# PE P-17:0_18:2

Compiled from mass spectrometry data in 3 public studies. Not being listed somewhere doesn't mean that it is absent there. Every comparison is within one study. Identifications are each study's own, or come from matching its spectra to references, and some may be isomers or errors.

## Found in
- subcutaneous adipose tissue (Homo sapiens) | 1 study
- visceral adipose tissue (Homo sapiens) | 1 study
- ear skin (Mus musculus) | 1 study
- lung (Mus musculus) | 1 study

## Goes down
- obese vs lean, subcutaneous depot, in subcutaneous white adipose tissue pools from humans: 3.1x (n=3)

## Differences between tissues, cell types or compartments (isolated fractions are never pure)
- visceral vs subcutaneous adipose tissue, obese, in Homo sapiens: 4.2x higher (n=6)